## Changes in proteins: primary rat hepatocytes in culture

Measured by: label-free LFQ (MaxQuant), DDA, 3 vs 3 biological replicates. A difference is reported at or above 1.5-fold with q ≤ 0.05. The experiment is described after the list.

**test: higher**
gene,fold change,replicates agreeing,q
Acaa1b,30×,3/3,2e-06
Cd36,5.2×,3/3,0.001
Cyp4a2,2.4×,3/3,0.001
Cyp4a14,2.4×,3/3,3e-05
Acot4,2.4×,3/3,0.004
Acot7,2.3×,3/3,0.002
Crat,2.3×,3/3,0.02
Cyp4a10,2.1×,3/3,0.002
Acot1,2.1×,3/3,0.02
Acot2,1.9×,3/3,0.0001
Mgll,1.8×,3/3,0.01
Hsdl2,1.7×,3/3,0.001
Fads2,1.6×,3/3,0.01
Uox,1.6×,3/3,0.008
Lonp2,1.5×,3/3,0.02

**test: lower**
gene name,fold change,replicates agreeing,q
Ssr2,18×,3/3,0.001
Myh14,9.7×,3/3,0.004
U2af2,3.2×,3/3,0.03
H2ac18,1.7×,3/3,0.002
Hist1h2bk,1.7×,3/3,0.003
Orm1,1.7×,3/3,0.004
Tfrc,1.7×,3/3,0.03
Hmox1,1.6×,3/3,0.004
Serpina3n,1.6×,3/3,0.001
Gm2a,1.5×,3/3,0.05

The two groups: 2 µM tebufenpyrad (24 h) vs DMSO solvent control. Cultured primary rat hepatocytes were exposed for 24 hours to 2 µM tebufenpyrad in 1% DMSO, or to 1% DMSO alone. Tebufenpyrad is an acaricide and insecticide that inhibits mitochondrial complex I (NADH:ubiquinone oxidoreductase), so it limits oxidative phosphorylation. Whole-cell lysates were compared by label-free mass spectrometry.

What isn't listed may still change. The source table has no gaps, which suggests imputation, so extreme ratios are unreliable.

Most of the proteins that rise are classic PPARα-responsive genes of fatty acid handling: peroxisomal thiolase Acaa1b, the fatty acid translocase Cd36, Cyp4a ω-hydroxylases, several acyl-CoA thioesterases and carnitine acetyltransferase. Together they point to a shift in lipid metabolism when complex I is blocked. Very large folds such as those for Acaa1b and Ssr2 probably involve a protein near the detection limit in one group, so their size is uncertain.